Akkermansia muciniphila Uncharacterized protein (Amuc_2099)

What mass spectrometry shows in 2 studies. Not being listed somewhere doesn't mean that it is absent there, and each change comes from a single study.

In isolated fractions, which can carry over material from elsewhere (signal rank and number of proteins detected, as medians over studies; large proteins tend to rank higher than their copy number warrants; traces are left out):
- cultured cells, extracellular vesicles — rank 210 of 1200 (1 study)

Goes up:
- feces of gnotobiotic mice colonized with Bacteroides caecimuris; added Akkermansia muciniphila vs Bacteroides caecimuris alone, in Hsp60-deleted mice: quantified only in Hsp60 deletion, +Akkermansia (n=6)

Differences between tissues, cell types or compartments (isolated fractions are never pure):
- secreted fractions of Akkermansia muciniphila culture medium; extracellular vesicles vs EV-free supernatant: quantified only in Extracellular vesicles (n=3)